== VIT_06s0004g02330 assimilatory sulfite reductase (ferredoxin) in Vitis vinifera [D7SL30] ==

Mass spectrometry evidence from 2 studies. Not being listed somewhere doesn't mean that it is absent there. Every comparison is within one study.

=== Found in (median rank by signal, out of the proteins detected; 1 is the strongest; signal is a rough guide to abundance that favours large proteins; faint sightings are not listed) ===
* leaf [rank 400 of 2900 (1 study)]
* leaf (Vitis vinifera with Grapevine red blotch virus) [rank 450 of 3000 (1 study)]
* young leaf [rank 520 of 2400 (1 study)]
* young leaf (Vitis vinifera with Grapevine red blotch virus) [rank 530 of 2400 (1 study)]
* berry mesocarp [rank 670 of 1400 (1 study)]
* leaf petiole [rank 2000 of 3900 (1 study)]
* leaf petiole (Vitis vinifera with Grapevine red blotch virus) [rank 2100 of 4000 (1 study)]

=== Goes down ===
* berry mesocarp of Niagara Rosada grapevine | veraison vs pre-veraison | 4.2× (n=3)
* berry mesocarp of Niagara Rosada grapevine | post-veraison vs pre-veraison | 5.3× (n=3)